**Tubulin-specific chaperone C (TBCC) in Homo sapiens (entries 1 to 261 of 522)**

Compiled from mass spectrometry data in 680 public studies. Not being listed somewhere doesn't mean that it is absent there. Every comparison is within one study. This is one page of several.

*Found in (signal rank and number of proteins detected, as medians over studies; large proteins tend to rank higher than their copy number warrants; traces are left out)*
- tonsil  rank 620 of 5000 (1 study)
- 2-cell embryo  rank 740 of 6100 (1 study)
- germinal vesicle oocytes  rank 810 of 6000 (1 study)
- colon goblet cells  rank 1100 of 6800 (1 study)
- iPSC-derived dopaminergic neurons  rank 1300 of 8800 (1 study)
- medulloblastoma tumor  rank 1400 of 8300 (1 study)
- MAST109 cells  rank 1500 of 8700 (1 study)
- Mast97 cells  rank 1500 of 8700 (1 study)
- transplanted colon organoids  rank 1100 of 4700 (1 study)
- stem cell-derived islets  rank 1200 of 4700 (1 study)
- pancreatic neuroendocrine neoplasm  rank 1400 of 7000 (1 study)
- pancreatic islets  rank 1400 of 6900 (1 study)
- pluripotent stem cells  rank 1300 of 5600 (1 study)
- embryoid bodies  rank 1500 of 7200 (1 study)
- CHP-212 cells  rank 770 of 1900 (1 study)
- H1299 cells  rank 1500 of 7300 (3 studies, 1300 to 2100)
- blastocyst  rank 1400 of 5800 (1 study)
- medulloblastoma  rank 1600 of 7700 (2 studies, 1400 to 1800)
- colon organoids  rank 1600 of 7500 (1 study)
- NB1 cells  rank 1700 of 8300 (2 studies, 1200 to 2200)
- KCNR cells  rank 1800 of 8700 (1 study)
- perirhinal cortex  rank 1300 of 4900 (1 study)
- CaOV3 cells  rank 1400 of 5000 (1 study)
- CHME3 cells  rank 1200 of 3800 (1 study)
- foreskin fibroblasts  rank 1700 of 7200 (1 study)
- entorhinal cortex  rank 1400 of 4800 (1 study)
- Merkel cell carcinoma xenograft tumor (Homo sapiens with Mus musculus)  rank 2100 of 11000 (1 study)
- hippocampal graft (Homo sapiens with Mus musculus)  rank 1800 of 7600 (1 study)
- mammary epithelial and breast cancer cell lines  rank 1400 of 4300 (1 study)
- IMR-90 cells  rank 1800 of 7500 (1 study)
- MKL-1 cells (Homo sapiens with Merkel cell polyomavirus)  rank 1300 of 3900 (1 study)
- QBI-293 cells  rank 1800 of 7000 (1 study)
- OVSAHO cells  rank 1500 of 5000 (1 study)
- Purkinje cells  rank 1300 of 3400 (1 study)
- aortic smooth muscle cells  rank 1600 of 5300 (1 study)
- HCT-15 cells  rank 1600 of 5400 (1 study)
- MD55A3 cells  rank 1900 of 7700 (1 study)
- OECM-1 cells  rank 1800 of 6700 (1 study)
- A2780 cells  rank 1900 of 7300 (3 studies, 1600 to 2300)
- high-grade glioma  rank 1300 of 3500 (2 studies, 630 to 2000)
- luminal progenitor cells  rank 1700 of 5800 (1 study)
- Kasumi-1 cells  rank 1500 of 4500 (3 studies, 1500 to 3800)
- GSC456 glioblastoma stem cells  rank 1900 of 7000 (1 study)
- Ewing sarcoma cells  rank 2000 of 7300 (1 study)
- CA1 region of hippocampus  rank 1700 of 5300 (1 study)
- colon  rank 1500 of 4400 (3 studies, 1000 to 3200)
- substantia nigra  rank 1700 of 5000 (2 studies, 1500 to 1800)
- neural stem cells  rank 2200 of 8400 (2 studies, 2100 to 2200)
- temporal cortex  rank 1600 of 4800 (2 studies, 1600 to 1700)
- WaGa cells (Homo sapiens with Merkel cell polyomavirus)  rank 1500 of 4200 (1 study)
- skin organoid epidermis  rank 2000 of 7100 (1 study)
- induced neurons  rank 2000 of 6700 (4 studies, 1600 to 3900)
- oocytes  rank 1100 of 1900 (1 study)
- DU145 cells  rank 1900 of 6200 (2 studies, 1700 to 2200)
- trophectoderm-like cells  rank 2300 of 8600 (1 study)
- pancreas  rank 1900 of 6200 (3 studies, 1500 to 3600)
- BT-474 cells  rank 1900 of 6100 (3 studies, 1900 to 2900)
- BE(2)-C cells  rank 2100 of 7400 (1 study)
- iPSC-derived neural cells  rank 2300 of 8300 (1 study)
- heart  rank 1700 of 4400 (1 study)
- A431 cells  rank 2000 of 6200 (4 studies, 1100 to 3200)
- OE19 cells  rank 1400 of 3200 (1 study)
- NIH:OVCAR-3 cells  rank 1800 of 4900 (1 study)
- frontal cortex  rank 1900 of 5500 (2 studies, 1300 to 2600)
- LX-2 cells  rank 2200 of 7300 (2 studies, 2100 to 2300)
- Flp-In 293 cells  rank 2300 of 7700 (1 study)
- spleen  rank 1500 of 3200 (1 study)
- breast tumor  rank 1800 of 4900 (3 studies, 1800 to 3000)
- ES-2 cells  rank 1800 of 4800 (1 study)
- HL-60 cells  rank 2000 of 5600 (2 studies, 1700 to 2300)
- HEK293 Flp-In cells  rank 2500 of 8400 (1 study)
- melanoma  rank 2300 of 7300 (3 studies, 2300 to 2800)
- DAOY cells  rank 2100 of 5900 (2 studies, 1800 to 2300)
- limbal epithelial stem cells  rank 1700 of 4100 (1 study)
- HT-1080 cells  rank 2500 of 8500 (2 studies, 2000 to 3000)
- MelJuSo cells  rank 2200 of 6700 (1 study)
- cancer-associated fibroblasts  rank 2200 of 6700 (2 studies, 1700 to 2700)
- mammary xenograft tumor (Homo sapiens with Mus musculus)  rank 2500 of 8100 (1 study)
- induced pluripotent stem cells  rank 2400 of 7700 (12 studies, middle half 2000 to 3300)
- imBMEP-A cells  rank 1600 of 3500 (1 study)
- LS174T cells  rank 2100 of 6000 (1 study)
- SEM cells  rank 2500 of 8100 (1 study)
- cholangiocytes  rank 2400 of 7500 (1 study)
- thoracic aorta  rank 2300 of 6800 (1 study)
- cerebral cortex  rank 2100 of 5600 (3 studies, 1900 to 3700)
- cortical plate  rank 1400 of 2600 (1 study)
- SNU-387 cells  rank 2200 of 6300 (2 studies, 1900 to 2500)
- lung  rank 2700 of 9800 (2 studies, 2400 to 3100)
- fibroblasts (Homo sapiens with human cytomegalovirus)  rank 2300 of 6600 (1 study)
- OPM-2 cells  rank 2500 of 8100 (1 study)
- KURAMOCHI cells  rank 2000 of 5100 (1 study)
- SH-SY5Y cells  rank 2400 of 7500 (12 studies, middle half 2100 to 2600)
- HAP1 cells  rank 2400 of 7100 (10 studies, middle half 2100 to 3100)
- BJ-5ta cells  rank 2300 of 6400 (1 study)
- AC16 cells  rank 2300 of 6500 (2 studies, 1500 to 3100)
- THP-1 cells  rank 2100 of 5500 (14 studies, middle half 1600 to 3100)
- neural progenitor cells  rank 2400 of 7300 (3 studies, 2400 to 2900)
- brainstem  rank 1800 of 4000 (1 study)
- lung adenocarcinoma cells  rank 2400 of 7100 (2 studies, 1800 to 3000)
- MCF7 and T47D cells  rank 2500 of 7400 (1 study)
- KBM-7 cells  rank 2500 of 7500 (1 study)
- dermal lymphatic endothelial cells  rank 2000 of 4600 (1 study)
- dentate gyrus  rank 2000 of 4900 (1 study)
- LM3 cells  rank 2100 of 5300 (1 study)
- K562 cells  rank 2300 of 6200 (19 studies, middle half 1700 to 2700)
- sensorimotor cortex  rank 1700 of 3200 (1 study)
- iPSC-derived neurons  rank 2400 of 6800 (6 studies, 1500 to 3900)
- SK-MEL-28 cells  rank 3100 of 11000 (1 study)
- osteosarcoma cells  rank 2500 of 7100 (1 study)
- MDA-MB-231 cells  rank 2200 of 5700 (23 studies, middle half 1600 to 2500)
- stem cell-derived cerebral organoids  rank 2200 of 5600 (1 study)
- T47D cells  rank 2300 of 5900 (3 studies, 1800 to 3000)
- 22Rv1 cells  rank 2300 of 6000 (5 studies, 1700 to 3500)
- telencephalic organoids  rank 2300 of 5900 (1 study)
- middle temporal gyrus  rank 1700 of 3200 (1 study)
- MDA-MB-468 cells  rank 2800 of 8800 (2 studies, 2500 to 3200)
- intermediate monocytes  rank 2000 of 4100 (1 study)
- cortical organoids  rank 2100 of 4700 (2 studies, 1200 to 3000)
- MCF-7 cells  rank 2400 of 6100 (22 studies, middle half 2100 to 2700)
- hTERT RPE-1 cells  rank 2600 of 7100 (3 studies, 2400 to 3300)
- SCC61 cells  rank 1800 of 3300 (1 study)
- neuroblastoma cells  rank 1600 of 2700 (2 studies, 690 to 2500)
- lentoid bodies  rank 2900 of 8700 (1 study)
- neurons  rank 2300 of 5800 (1 study)
- HEK293A cells  rank 2100 of 4400 (1 study)
- 1321N1 cells  rank 3200 of 11000 (1 study)
- SK-MEL-147 cells  rank 2800 of 8000 (1 study)
- epidermis of skin equivalent  rank 1900 of 3700 (1 study)
- HEK293 cells  rank 2600 of 7100 (30 studies, middle half 2200 to 3500)
- KM12C cells  rank 2600 of 6800 (1 study)
- VL-17A cells  rank 2500 of 6100 (1 study)
- double-positive cells  rank 2400 of 5800 (1 study)
- prostate cancer cells  rank 3100 of 9600 (1 study)
- urothelial cells  rank 2700 of 7500 (1 study)
- H460 cells  rank 2600 of 6500 (1 study)
- LNCaP cells  rank 2500 of 6300 (5 studies, 2200 to 4300)
- iPSC-derived midbrain dopaminergic neurons  rank 2600 of 6800 (2 studies, 1900 to 3300)
- DLD-1 cells  rank 3000 of 8900 (3 studies, 2300 to 3600)
- NCI-H1975 cells  rank 2800 of 7900 (1 study)
- NCI-H660 cells  rank 3100 of 9500 (1 study)
- gingival fibroblasts (Homo sapiens with Human alphaherpesvirus 1)  rank 2300 of 5200 (1 study)
- iPSC-derived cortical neurons  rank 2400 of 5500 (2 studies, 2100 to 2600)
- skin fibroblasts  rank 2100 of 4300 (6 studies, 1100 to 3000)
- 1BR3-hTERT cells  rank 2800 of 7400 (1 study)
- HepG2 cells  rank 2800 of 7700 (13 studies, middle half 2400 to 3200)
- U2OS cells  rank 2600 of 6700 (11 studies, middle half 2200 to 3000)
- SaOS-2 cells  rank 2400 of 5400 (2 studies, 2000 to 2800)
- SU-DIPGXIII cells  rank 1700 of 2600 (1 study)
- NCI-H929 cells  rank 3000 of 8500 (1 study)
- EGI-1 cells  rank 2500 of 5800 (1 study)
- prefrontal cortex  rank 3000 of 8500 (1 study)
- Ramos cells  rank 2600 of 6600 (3 studies, 1900 to 2900)
- kidney tubular epithelial cells  rank 3100 of 9200 (1 study)
- pancreatic β-like cell spheroids  rank 1600 of 2400 (1 study)
- urothelial cells (Homo sapiens with BK polyomavirus)  rank 2900 of 7500 (1 study)
- iPS cells  rank 2200 of 4300 (3 studies, 2100 to 2500)
- H441 cells  rank 2900 of 7700 (2 studies, 2700 to 3200)
- exocrine pancreas  rank 2700 of 6700 (1 study)
- PeTa cells  rank 2000 of 3700 (1 study)
- iPSC-derived macrophages  rank 2800 of 7200 (2 studies, 2800 to 2900)
- A673 cells  rank 2600 of 5900 (2 studies, 2500 to 2600)
- OVCAR-8 cells  rank 2700 of 6300 (2 studies, 2400 to 3000)
- SK-N-BE(2) cells (Homo sapiens with Human alphaherpesvirus 3)  rank 2500 of 5600 (1 study)
- vertebra bone marrow  rank 2500 of 5400 (1 study)
- iPSC-derived astrocytes  rank 2800 of 6900 (3 studies, 2600 to 4500)
- coronary artery endothelial cells  rank 2300 of 4800 (2 studies, 1800 to 2800)
- Huh7 cells  rank 2900 of 7700 (6 studies, 2400 to 4800)
- HFFF2 cells (Homo sapiens with Human betaherpesvirus 5)  rank 2800 of 6800 (1 study)
- IGROV1 cells  rank 2400 of 5200 (1 study)
- RKO cells  rank 2800 of 7000 (5 studies, 2000 to 4100)
- iPSC-derived neuronal cells  rank 3000 of 7600 (1 study)
- Ishikawa cells  rank 2800 of 6800 (1 study)
- A431/CCKBR cells  rank 2000 of 3500 (1 study)
- HFFF2 cells  rank 2800 of 6700 (1 study)
- ventricular zone  rank 1700 of 2600 (1 study)
- jejunal enteroids  rank 2800 of 6700 (1 study)
- giant cell tumor of bone cells  rank 2900 of 7000 (1 study)
- metastatic pancreatic ductal adenocarcinoma tumor  rank 2900 of 7000 (1 study)
- BT-549 cells  rank 2900 of 7000 (3 studies, 2000 to 4600)
- SK-N-BE(2)-C cells  rank 2400 of 4700 (1 study)
- placenta barrier model  rank 2900 of 7000 (1 study)
- brainstem organoids  rank 1900 of 3000 (1 study)
- H9 embryonic stem cells  rank 2300 of 4600 (1 study)
- SK-N-SH cells (Homo sapiens with Severe acute respiratory syndrome coronavirus 2)  rank 2400 of 4600 (1 study)
- LP-1 cells  rank 3100 of 8100 (1 study)
- GAMG cells  rank 3000 of 7400 (1 study)
- OCI-AML2 cells  rank 2500 of 5200 (2 studies, 1800 to 3300)
- T cells  rank 2500 of 5300 (2 studies, 1700 to 3400)
- white matter  rank 2500 of 5200 (2 studies, 1500 to 3500)
- dental pulp stem cells  rank 2300 of 4400 (1 study)
- colorectal adenoma  rank 2500 of 5200 (2 studies, 1900 to 3200)
- MOLM-13 cells  rank 3100 of 7600 (2 studies, 3000 to 3100)
- cardiac organoids  rank 2900 of 6600 (1 study)
- intestine  rank 1800 of 2600 (1 study)
- HEK293T cells  rank 2800 of 6300 (24 studies, middle half 2400 to 3200)
- OCI-AML3 cells  rank 2300 of 4100 (1 study)
- D283 Med cells  rank 3500 of 9600 (1 study)
- LS180 cells  rank 3700 of 11000 (1 study)
- iPSC-derived astrocytes (Homo sapiens with JC polyomavirus)  rank 3100 of 7600 (1 study)
- HFFF-TERT fibroblasts (Homo sapiens with Human betaherpesvirus 5)  rank 3000 of 7000 (2 studies, 2700 to 3300)
- mesangial cells  rank 3000 of 6800 (1 study)
- RERF-LC-KJ cells  rank 2100 of 3300 (1 study)
- SW1463 cells  rank 3300 of 8600 (1 study)
- lymphoma cell lines  rank 3500 of 9100 (1 study)
- hippocampus  rank 2300 of 4200 (3 studies, 1400 to 2400)
- skeletal muscle myotubes  rank 2200 of 3600 (1 study)
- brain microvascular endothelial cells  rank 2500 of 4900 (5 studies, 1800 to 2800)
- HFF-1 cells  rank 3100 of 7200 (2 studies, 3000 to 3200)
- osteoblasts  rank 3100 of 7100 (1 study)
- iPSC-derived cardioids  rank 2500 of 4600 (1 study)
- CD8+ CAR-T cells  rank 2900 of 6400 (1 study)
- skeletal muscle  rank 2400 of 4400 (4 studies, 780 to 2700)
- SK-OV-3 cells  rank 2500 of 4900 (2 studies, 1800 to 3300)
- lung tumor  rank 3000 of 6600 (3 studies, 2700 to 3100)
- TT cells  rank 3300 of 8100 (1 study)
- NCI-H2030 cells  rank 2900 of 6200 (1 study)
- fibroblasts (Homo sapiens with Murine respirovirus)  rank 3100 of 7300 (1 study)
- PC-3 cells  rank 3100 of 7200 (6 studies, 2500 to 3600)
- mobilized peripheral blood CD34+ cells  rank 3300 of 8300 (1 study)
- left ventricle  rank 3000 of 6700 (2 studies, 2600 to 3400)
- H4 neuroglioma cells  rank 2200 of 3500 (1 study)
- leukemic stem/progenitor cells  rank 3300 of 7800 (1 study)
- LNCaP AI cells  rank 3000 of 6700 (1 study)
- skin  rank 2500 of 4700 (3 studies, 2100 to 3400)
- liver spheroids  rank 2800 of 5900 (1 study)
- oral squamous cell carcinoma  rank 2500 of 4600 (1 study)
- pelvis bone marrow  rank 2700 of 5500 (1 study)
- LPS141 cells  rank 3000 of 6600 (1 study)
- A549 cells (Homo sapiens with Influenza A virus)  rank 3500 of 8800 (2 studies, 3200 to 3700)
- MRC-5 cells  rank 2800 of 5900 (1 study)
- ovarian carcinoma  rank 2500 of 4400 (1 study)
- THP-1 macrophages  rank 2800 of 5500 (5 studies, 2400 to 3900)
- jejunal mucosa  rank 3000 of 6400 (1 study)
- SK-MEL-239 cells  rank 2500 of 4700 (1 study)
- neuroepithelial stem cells  rank 2100 of 3200 (1 study)
- HCT116 cells  rank 3000 of 6700 (19 studies, middle half 2700 to 3500)
- dermal fibroblasts  rank 2800 of 5800 (7 studies, 1200 to 3700)
- Panc 10.05 cells  rank 2800 of 5500 (1 study)
- fibroblasts  rank 3200 of 7300 (3 studies, 2900 to 4100)
- HFFF-TERT fibroblasts  rank 3100 of 6900 (2 studies, 2800 to 3400)
- NCI-H292 cells  rank 2900 of 6000 (1 study)
- prostate tumor orthograft (Homo sapiens with Mus musculus)  rank 2100 of 3100 (1 study)
- MIA PaCa-2 cells  rank 2900 of 6100 (9 studies, middle half 2300 to 3000)
- KM12SM cells  rank 3100 of 6700 (1 study)
- colorectal tumor  rank 3800 of 10000 (1 study)
- vertebra  rank 2900 of 5700 (1 study)
- iPSC-derived endothelial cells  rank 3100 of 6700 (1 study)
- rectal cancer  rank 2400 of 4000 (1 study)
- LUHMES cells  rank 2600 of 4700 (2 studies)
- mesenchymal stem cells  rank 3200 of 6900 (2 studies, 3000 to 3300)
- bone marrow mesenchymal stem cells  rank 3200 of 7100 (1 study)
- hematopoietic stem cells  rank 2200 of 3500 (1 study)
- SK-N-BE(2) cells  rank 3100 of 6600 (2 studies, 3000 to 3200)
- HaCaT cells  rank 3500 of 8400 (3 studies, 3200 to 3600)
- EOL-1 cells  rank 2900 of 5900 (1 study)
- MRC-5 cells (Homo sapiens with Simian adenovirus Y25 with Severe acute respiratory syndrome coronavirus 2)  rank 2900 of 5900 (1 study)
- tumor  rank 3000 of 6200 (1 study)
- embryonic stem cells  rank 3200 of 7200 (5 studies, 2900 to 4700)
- differentiated neurons  rank 2200 of 3200 (1 study)
- ovarian tumor  rank 3500 of 8100 (2 studies, 2100 to 4800)
- SCC13 cells  rank 2500 of 4400 (1 study)